Peptidyl-prolyl cis-trans isomerase (CPR3), Candida albicans

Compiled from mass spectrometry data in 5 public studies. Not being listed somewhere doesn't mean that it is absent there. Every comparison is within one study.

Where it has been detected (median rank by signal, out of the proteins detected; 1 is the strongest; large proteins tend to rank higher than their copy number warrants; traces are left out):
- cultured cells | no. 580 of 3600 (3 studies, 380 to 1000)
- bone marrow-derived macrophages (Mus musculus with Candida albicans) | no. 1400 of 9300 (1 study)

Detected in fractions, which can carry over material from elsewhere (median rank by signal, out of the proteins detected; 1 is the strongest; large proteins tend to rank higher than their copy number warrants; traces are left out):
- cultured cells, mitochondria | no. 110 of 2000 (1 study)